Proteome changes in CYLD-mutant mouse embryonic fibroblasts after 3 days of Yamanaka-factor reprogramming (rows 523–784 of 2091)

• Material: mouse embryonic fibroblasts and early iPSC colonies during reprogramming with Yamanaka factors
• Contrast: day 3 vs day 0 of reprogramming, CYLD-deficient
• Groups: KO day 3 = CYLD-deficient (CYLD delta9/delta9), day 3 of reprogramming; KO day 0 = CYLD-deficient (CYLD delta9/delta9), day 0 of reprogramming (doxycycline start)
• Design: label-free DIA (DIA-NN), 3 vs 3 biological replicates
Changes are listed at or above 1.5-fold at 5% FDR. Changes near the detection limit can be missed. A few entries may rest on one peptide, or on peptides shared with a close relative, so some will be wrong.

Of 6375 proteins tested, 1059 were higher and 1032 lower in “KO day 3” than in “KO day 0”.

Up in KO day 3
• Abce1; 2.3x, 3/3 agree, q=7e-05
• Gars1; 2.3x, 3/3 agree, q=3e-05
• Drg2; 2.3x, 3/3 agree, q=5e-05
• Hpf1; 2.3x, 3/3 agree, q=0.002
• Prps2; 2.3x, 3/3 agree, q=5e-05
• Ltv1; 2.3x, 3/3 agree, q=0.004
• Ptprj; 2.3x, 3/3 agree, q=0.001
• Blvra; 2.3x, 3/3 agree, q=0.008
• Abhd11; 2.3x, 3/3 agree, q=0.0001
• Nol10; 2.3x, 3/3 agree, q=5e-05
• Riok2; 2.3x, 3/3 agree, q=0.0008
• Pals2; 2.3x, 3/3 agree, q=6e-05
• Tfrc; 2.2x, 3/3 agree, q=5e-05
• Slx9; 2.2x, 3/3 agree, q=0.0004
• Pmvk; 2.2x, 3/3 agree, q=0.0001
• Qtrt1; 2.2x, 3/3 agree, q=0.0006
• Smyd3; 2.2x, 3/3 agree, q=0.003
• Dnajc17; 2.2x, 3/3 agree, q=0.02
• Cltb; 2.2x, 3/3 agree, q=0.0002
• Srm; 2.2x, 3/3 agree, q=5e-05
• Lama1; 2.2x, 3/3 agree, q=0.006
• Pacs1; 2.2x, 3/3 agree, q=0.0003
• Fhip2a; 2.2x, 3/3 agree, q=0.002
• Cmtr2; 2.2x, 3/3 agree, q=0.003
• Zfp36l1; 2.2x, 3/3 agree, q=0.01
• Rcl1; 2.2x, 3/3 agree, q=6e-05
• Prpsap1; 2.2x, 3/3 agree, q=0.0001
• Naa10; 2.2x, 3/3 agree, q=0.0007
• Pdcd5; 2.2x, 3/3 agree, q=0.001
• Memo1; 2.2x, 3/3 agree, q=0.003
• Dnm1l; 2.2x, 3/3 agree, q=5e-05
• Wdr45; 2.2x, 3/3 agree, q=0.03
• Tomm22; 2.2x, 3/3 agree, q=0.0005
• Emb; 2.2x, 3/3 agree, q=0.0001
• Timm8a1; 2.2x, 3/3 agree, q=0.003
• Tango2; 2.2x, 3/3 agree, q=0.0006
• Msh2; 2.2x, 3/3 agree, q=0.0006
• Parp9; 2.2x, 3/3 agree, q=0.02
• Fcf1; 2.2x, 3/3 agree, q=0.0002
• Nudcd3; 2.2x, 3/3 agree, q=0.001
• Bsg; 2.2x, 3/3 agree, q=4e-05
• Abhd10; 2.2x, 3/3 agree, q=0.01
• Baz2a; 2.2x, 3/3 agree, q=0.0004
• Adamtsl4; 2.2x, 3/3 agree, q=0.008
• Plekhf2; 2.2x, 3/3 agree, q=0.0001
• Ric8a; 2.2x, 3/3 agree, q=0.0002
• Noa1; 2.2x, 3/3 agree, q=0.0001
• Rpa3; 2.2x, 3/3 agree, q=0.02
• Tlcd3a; 2.2x, 3/3 agree, q=0.002
• Eef1e1; 2.2x, 3/3 agree, q=5e-05
• Anpep; 2.2x, 3/3 agree, q=0.02
• Crmp1; 2.2x, 3/3 agree, q=0.01
• Tasor2; 2.2x, 3/3 agree, q=0.0001
• Tnfrsf22; 2.2x, 3/3 agree, q=0.001
• Stk3/Stk4; 2.2x, 3/3 agree, q=0.001
• Ammecr1l; 2.1x, 3/3 agree, q=0.002
• Dhx37; 2.1x, 3/3 agree, q=5e-05
• Ddx31; 2.1x, 3/3 agree, q=8e-05
• Timm21; 2.1x, 3/3 agree, q=0.006
• Ubqln2; 2.1x, 3/3 agree, q=0.0009
• Vps25; 2.1x, 3/3 agree, q=0.0002
• Mrrf; 2.1x, 3/3 agree, q=0.003
• Dclk1; 2.1x, 3/3 agree, q=0.0004
• Nmd3; 2.1x, 3/3 agree, q=0.0004
• Mrpl43; 2.1x, 3/3 agree, q=0.002
• Blvrb; 2.1x, 3/3 agree, q=0.01
• Acd; 2.1x, 2/2 agree, q=0.03
• Atp11b; 2.1x, 3/3 agree, q=0.002
• Gnl2; 2.1x, 3/3 agree, q=4e-05
• Mto1; 2.1x, 3/3 agree, q=0.001
• Set; 2.1x, 3/3 agree, q=0.003
• Agap3; 2.1x, 3/3 agree, q=0.002
• Gapdh; 2.1x, 3/3 agree, q=5e-05
• Fyn/Yes1; 2.1x, 3/3 agree, q=0.005
• Ehbp1/Ehbp1l1; 2.1x, 3/3 agree, q=0.003
• Imp4; 2.1x, 3/3 agree, q=7e-05
• H3c1/H3c2; 2.1x, 3/3 agree, q=0.0001
• Ubtf; 2.1x, 3/3 agree, q=5e-05
• Impdh2; 2.1x, 3/3 agree, q=0.0002
• Ripk1; 2.1x, 3/3 agree, q=0.0002
• Dop1a; 2.1x, 3/3 agree, q=0.02
• Usp15; 2.1x, 3/3 agree, q=7e-05
• Pald1; 2.1x, 3/3 agree, q=0.05
• Isyna1; 2.1x, 3/3 agree, q=0.0005
• Eif2ak4; 2.1x, 3/3 agree, q=0.002
• Polr1h; 2.1x, 3/3 agree, q=0.0009
• Arl2; 2.1x, 3/3 agree, q=0.002
• Stk38; 2.1x, 3/3 agree, q=0.0005
• Vars2; 2.1x, 3/3 agree, q=0.0002
• Atg2b; 2.1x, 3/3 agree, q=0.001
• Mthfd2; 2.1x, 3/3 agree, q=5e-05
• Yars1; 2x, 3/3 agree, q=7e-05
• Akt1; 2x, 3/3 agree, q=0.0002
• Mipep; 2x, 3/3 agree, q=0.0009
• Galk2; 2x, 3/3 agree, q=0.03
• Arhgef1; 2x, 3/3 agree, q=5e-05
• Pycr2/Pycr1; 2x, 3/3 agree, q=0.001
• Ccne1; 2x, 3/3 agree, q=0.03
• Gspt2/Gspt1; 2x, 3/3 agree, q=0.0001
• Mfap2; 2x, 3/3 agree, q=0.001
• Znf516; 2x, 3/3 agree, q=0.0001
• Pdss1; 2x, 3/3 agree, q=0.003
• Nkrf; 2x, 3/3 agree, q=0.0001
• Rufy3; 2x, 3/3 agree, q=0.003
• Add3; 2x, 3/3 agree, q=0.008
• Pwp2; 2x, 3/3 agree, q=0.0002
• Spout1; 2x, 3/3 agree, q=0.0003
• Mrpl17; 2x, 3/3 agree, q=0.0002
• Arrb2; 2x, 3/3 agree, q=0.03
• Smpdl3b; 2x, 3/3 agree, q=0.05
• Necap2; 2x, 3/3 agree, q=0.0002
• Igsf8; 2x, 3/3 agree, q=0.02
• Ncdn; 2x, 3/3 agree, q=0.003
• Ptpn21; 2x, 3/3 agree, q=0.001
• Mri1; 2x, 3/3 agree, q=0.0002
• Map2k7; 2x, 3/3 agree, q=0.001
• Radil; 2x, 3/3 agree, q=0.03
• Slc25a30; 2x, 3/3 agree, q=0.001
• Bard1; 2x, 3/3 agree, q=0.01
• Dhrs13; 2x, 3/3 agree, q=0.0003
• Tuba1c; 2x, 3/3 agree, q=0.001
• Gpn3; 2x, 3/3 agree, q=0.008
• Diablo; 2x, 3/3 agree, q=0.006
• Heatr1; 2x, 3/3 agree, q=8e-05
• Dnaja1; 2x, 3/3 agree, q=0.0001
• Rpl7l1; 2x, 3/3 agree, q=7e-05
• Aasdhppt; 2x, 3/3 agree, q=0.001
• Atp11c; 2x, 3/3 agree, q=9e-05
• Znf431; 2x, 3/3 agree, q=0.05
• Cox15; 2x, 3/3 agree, q=0.0001
• Aurka; 2x, 3/3 agree, q=0.004

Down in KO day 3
• Rai1; 2.5x, 3/3 agree, q=0.001
• Osmr; 2.5x, 3/3 agree, q=0.002
• Ppp1r12b/Ppp1r12a; 2.5x, 3/3 agree, q=7e-05
• Acss2; 2.5x, 3/3 agree, q=0.02
• Fdft1; 2.5x, 3/3 agree, q=6e-05
• Grem2; 2.5x, 3/3 agree, q=0.0006
• Hdac7; 2.5x, 2/2 agree, q=0.004
• Mcam; 2.5x, 3/3 agree, q=0.007
• P3h4; 2.4x, 3/3 agree, q=6e-05
• Il1rl1; 2.4x, 2/2 agree, q=0.006
• Nup210; 2.4x, 3/3 agree, q=0.0006
• Fyco1; 2.4x, 3/3 agree, q=0.0003
• Wnt5a; 2.4x, 3/3 agree, q=0.0006
• Fgfr1; 2.4x, 3/3 agree, q=0.01
• Prrx1; 2.4x, 3/3 agree, q=0.0007
• Plek; 2.4x, 3/3 agree, q=0.002
• Lrig1; 2.4x, 3/3 agree, q=0.004
• Shc4; 2.4x, 3/3 agree, q=0.005
• Col7a1; 2.4x, 3/3 agree, q=0.01
• Tagln; 2.4x, 3/3 agree, q=0.0001
• Cracd; 2.4x, 3/3 agree, q=0.0002
• Gabarap; 2.4x, 3/3 agree, q=0.001
• Mtnd5; 2.4x, 3/3 agree, q=0.001
• Mmp14; 2.4x, 3/3 agree, q=0.0004
• Atl3; 2.4x, 3/3 agree, q=7e-05
• Ddr2; 2.4x, 3/3 agree, q=0.0002
• Sh3kbp1; 2.4x, 3/3 agree, q=5e-05
• Herpud2; 2.4x, 3/3 agree, q=0.003
• Ube2j1; 2.4x, 3/3 agree, q=3e-05
• Ifnar1; 2.4x, 2/2 agree, q=0.02
• Atg9a; 2.4x, 3/3 agree, q=0.003
• Tapt1; 2.4x, 3/3 agree, q=0.0003
• Hspa13; 2.4x, 3/3 agree, q=5e-05
• Gap43; 2.4x, 3/3 agree, q=0.002
• Mical2; 2.4x, 3/3 agree, q=0.0005
• Lyn; 2.4x, 3/3 agree, q=0.0001
• Elovl1; 2.4x, 3/3 agree, q=0.002
• Sh3d21; 2.4x, 3/3 agree, q=0.03
• Ppp1r12a; 2.4x, 3/3 agree, q=2e-05
• Prkca/Prkcb; 2.4x, 3/3 agree, q=0.0002
• Rb1cc1; 2.4x, 3/3 agree, q=0.001
• Cpe; 2.4x, 3/3 agree, q=0.0008
• Arhgap33; 2.3x, 3/3 agree, q=0.008
• Smarcc2; 2.3x, 3/3 agree, q=3e-05
• Epha2; 2.3x, 3/3 agree, q=0.0001
• Nes; 2.3x, 3/3 agree, q=0.0001
• Fgd5; 2.3x, 3/3 agree, q=0.005
• Itgb6; 2.3x, 3/3 agree, q=0.002
• Itm2c; 2.3x, 3/3 agree, q=0.002
• Ndfip1; 2.3x, 3/3 agree, q=0.0002
• Serpinb2; 2.3x, 3/3 agree, q=0.001
• Rab30; 2.3x, 3/3 agree, q=0.0002
• Meaf6; 2.3x, 3/3 agree, q=0.004
• Cep131; 2.3x, 3/3 agree, q=0.0004
• Antxr2; 2.3x, 3/3 agree, q=0.0002
• Nktr; 2.3x, 3/3 agree, q=0.001
• Sgce; 2.3x, 3/3 agree, q=0.0003
• Clcc1; 2.3x, 3/3 agree, q=7e-05
• Slc35e1; 2.3x, 3/3 agree, q=0.0009
• Dnajb2; 2.3x, 3/3 agree, q=0.0002
• Pdlim2; 2.3x, 3/3 agree, q=0.0008
• Amacr; 2.3x, 3/3 agree, q=0.0003
• Ptgis; 2.3x, 3/3 agree, q=0.0002
• Mfge8; 2.3x, 3/3 agree, q=0.0006
• Mettl6; 2.3x, 3/3 agree, q=0.001
• Ltbp3; 2.3x, 3/3 agree, q=0.002
• Mecp2; 2.3x, 3/3 agree, q=9e-05
• Adgra2; 2.3x, 3/3 agree, q=0.0003
• Mfn2; 2.3x, 3/3 agree, q=0.002
• Tmem128; 2.3x, 3/3 agree, q=0.0001
• Tgfbr2; 2.3x, 3/3 agree, q=0.001
• Akap12; 2.3x, 3/3 agree, q=0.0002
• Zdhhc5; 2.3x, 3/3 agree, q=0.0009
• Selenos; 2.3x, 3/3 agree, q=0.0002
• Dip2a; 2.3x, 3/3 agree, q=0.001
• Asap2; 2.3x, 3/3 agree, q=0.0004
• Cep170; 2.3x, 3/3 agree, q=0.0003
• Ero1b; 2.3x, 3/3 agree, q=0.002
• Spp2; 2.3x, 3/3 agree, q=0.0006
• Twist2; 2.3x, 3/3 agree, q=0.0002
• Tnc; 2.3x, 3/3 agree, q=0.008
• Rasa3; 2.3x, 3/3 agree, q=0.0001
• Tmem106b; 2.3x, 3/3 agree, q=5e-05
• Abcc3/Abcc1; 2.2x, 3/3 agree, q=0.0003
• Aebp1; 2.2x, 3/3 agree, q=0.0001
• Actg2/Acta1; 2.2x, 3/3 agree, q=0.0007
• Hmga1; 2.2x, 3/3 agree, q=0.0004
• Pdgfrb; 2.2x, 3/3 agree, q=0.02
• Msrb3; 2.2x, 3/3 agree, q=0.0001
• Dse; 2.2x, 3/3 agree, q=0.002
• Rab34; 2.2x, 3/3 agree, q=0.0001
• Tmem260; 2.2x, 3/3 agree, q=0.04
• Zfp36l2; 2.2x, 3/3 agree, q=0.0003
• Cep170b; 2.2x, 3/3 agree, q=0.0007
• Kidins220; 2.2x, 3/3 agree, q=0.0008
• Sft2d3; 2.2x, 3/3 agree, q=0.0002
• Fam104a; 2.2x, 3/3 agree, q=0.002
• Cd80; 2.2x, 3/3 agree, q=0.0003
• Pura; 2.2x, 3/3 agree, q=7e-05
• Ssh1; 2.2x, 2/2 agree, q=0.03
• Palld; 2.2x, 3/3 agree, q=0.0002
• Ciao3; 2.2x, 3/3 agree, q=0.02
• Abl1; 2.2x, 3/3 agree, q=0.03
• Slc6a6; 2.2x, 3/3 agree, q=7e-05
• Ccdc124; 2.2x, 3/3 agree, q=4e-05
• Anln; 2.2x, 3/3 agree, q=0.008
• Scrn1; 2.2x, 3/3 agree, q=0.0005
• Myof; 2.2x, 3/3 agree, q=5e-05
• Epb41l3; 2.2x, 3/3 agree, q=3e-05
• Fndc3b; 2.2x, 3/3 agree, q=0.0004
• Prrc2a; 2.2x, 3/3 agree, q=0.0003
• Ncam1; 2.2x, 3/3 agree, q=0.0005
• Tpbg; 2.2x, 3/3 agree, q=0.0009
• Cmtm3; 2.2x, 3/3 agree, q=0.003
• Afap1; 2.2x, 3/3 agree, q=7e-05
• C4b; 2.2x, 3/3 agree, q=0.0001
• Cav1; 2.2x, 3/3 agree, q=0.0002
• Helz2; 2.2x, 3/3 agree, q=0.0003
• B3galt4; 2.2x, 3/3 agree, q=0.01
• Fosl1; 2.2x, 3/3 agree, q=0.001
• Gpat3/Gpat4; 2.2x, 3/3 agree, q=0.0005
• Myo1b; 2.2x, 3/3 agree, q=8e-05
• Parp4; 2.2x, 3/3 agree, q=0.02
• Ccl7; 2.2x, 3/3 agree, q=0.03
• Hmgn2; 2.2x, 3/3 agree, q=0.003
• Dnajc25; 2.1x, 3/3 agree, q=0.0001
• Slco3a1; 2.1x, 3/3 agree, q=0.009
• Pcolce; 2.1x, 3/3 agree, q=0.0004
• Cep43; 2.1x, 3/3 agree, q=0.008
• Ptk7; 2.1x, 3/3 agree, q=0.001
• Actbl2; 2.1x, 3/3 agree, q=0.01